PSPH (Phosphoserine phosphatase), Sus scrofa

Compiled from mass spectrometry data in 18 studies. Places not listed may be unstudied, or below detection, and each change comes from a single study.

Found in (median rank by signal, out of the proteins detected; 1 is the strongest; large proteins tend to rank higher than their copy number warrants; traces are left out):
* endometrium [no. 370 of 5100 (1 study)]
* liver [no. 600 of 5600 (1 study)]
* fermented sausage (Sus scrofa with Lactococcus lactis) [no. 560 of 1900 (1 study)]
* skeletal muscle [no. 930 of 3000 (1 study)]
* IPEC-J2 cells [no. 800 of 2000 (1 study)]
* pancreatic ductal organoids [no. 1600 of 8300 (1 study)]
* oocytes [no. 850 of 1700 (1 study)]
* IPEC-J2 cells (Sus scrofa with Salmonella enterica) [no. 1000 of 2100 (1 study)]
* breast [no. 1300 of 2200 (1 study)]
* jejunum [no. 1700 of 3500 (1 study)]
* duodenum [no. 2100 of 3500 (1 study)]
* pancreas [no. 3000 of 6500 (2 studies, 2400 to 3500)]
* right ventricle [no. 2700 of 5000 (1 study)]
* longissimus dorsi muscle [no. 2700 of 5100 (1 study)]
* left atrium [no. 2800 of 5200 (1 study)]
* lung [no. 3100 of 6100 (1 study)]
* left ventricle [no. 2900 of 5000 (1 study)]
* lung [no. 2800 of 4600 (1 study)]
* right atrium [no. 3200 of 5200 (1 study)]
* anterior pituitary cells [no. 3700 of 6400 (1 study)]
* pituitary gland [no. 3900 of 6400 (1 study)]

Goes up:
* 360 days vs 60 days of age [backfat of Ningxiang barrow pigs]: 1.7-fold (n=3)
* 6 months vs 0 months old, large-body Lijiang pigs [longissimus dorsi muscle of large-body Lijiang pigs]: 3.5-fold (n=3)
* 6 months vs 0 months old, small-body Lijiang pigs [longissimus dorsi muscle of small-body Lijiang pigs]: 2.6-fold (n=3)

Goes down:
* Duchenne muscular dystrophy model (DMD exon 52 deletion) vs wild type [skeletal muscle (tibialis cranialis) of 3.5-month-old pigs]: 2.8-fold (n=3)